**PF3D7_1328900, PUB domain-containing protein, putative, Plasmodium falciparum**

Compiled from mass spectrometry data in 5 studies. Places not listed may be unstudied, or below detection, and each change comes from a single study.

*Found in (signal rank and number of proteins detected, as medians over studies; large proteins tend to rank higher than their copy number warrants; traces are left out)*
• asexual blood stage (Plasmodium falciparum with Homo sapiens)	no. 1600 of 5900 (1 study)
• stage V gametocytes	no. 1100 of 2300 (1 study)
• cultured cells (Plasmodium falciparum with Homo sapiens)	no. 1400 of 2500 (1 study)
• cultured cells	no. 2000 of 3800 (2 studies, 1500 to 2400)
• gametocytes	no. 2100 of 4300 (1 study)